== CADM1, Cell adhesion molecule 1 in Sus scrofa ==

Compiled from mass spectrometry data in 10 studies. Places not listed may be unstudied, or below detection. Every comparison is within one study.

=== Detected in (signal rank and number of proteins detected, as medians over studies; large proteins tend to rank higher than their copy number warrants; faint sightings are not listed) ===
• lung [rank 1300 of 6100 (1 study)]
• granulosa cells [rank 1200 of 3100 (1 study)]
• pituitary gland [rank 2000 of 6400 (1 study)]
• pancreas [rank 2100 of 6500 (2 studies, 1400 to 2900)]
• anterior pituitary cells [rank 2400 of 6400 (1 study)]
• lung [rank 2300 of 4600 (1 study)]
• lung upper lobe [rank 2000 of 2900 (1 study)]
• lung lower lobe [rank 2100 of 3200 (1 study)]
• pancreatic ductal organoids [rank 4100 of 8300 (1 study)]
• liver [rank 3900 of 5600 (1 study)]